Title: WARS2 tryptophanyl tRNA synthetase 2, mitochondrial, Equus caballus [A0A9L0RYH8]

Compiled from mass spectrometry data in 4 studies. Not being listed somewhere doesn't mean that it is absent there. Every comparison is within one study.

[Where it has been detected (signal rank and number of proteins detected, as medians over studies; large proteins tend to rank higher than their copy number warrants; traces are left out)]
• left atrium — #730 of 3100 (3 studies, 680 to 1600)
• left ventricle — #1200 of 3600 (2 studies, 750 to 1600)
• right atrium — #1300 of 3900 (2 studies, 670 to 1900)
• right ventricle — #1600 of 4600 (1 study)
• myofibroblasts — #2000 of 3200 (1 study)